Title: Trypanosoma brucei Tb927.11.9980 – 2-oxoglutarate dehydrogenase E1 component, putative [Tb927.11.9980:mRNA-p1]

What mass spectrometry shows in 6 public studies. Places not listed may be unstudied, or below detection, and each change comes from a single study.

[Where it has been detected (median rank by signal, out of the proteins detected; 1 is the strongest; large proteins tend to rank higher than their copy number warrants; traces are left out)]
cultured cells | #230 of 3700 (4 studies, 38 to 900)
bloodstream form | #520 of 3900 (1 study)

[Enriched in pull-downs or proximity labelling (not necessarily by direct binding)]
anti-GFP pull-downs from cryomilled Trypanosoma brucei cells | TbVPS23 pull-down vs untagged control pull-down | 4.2× (n=2)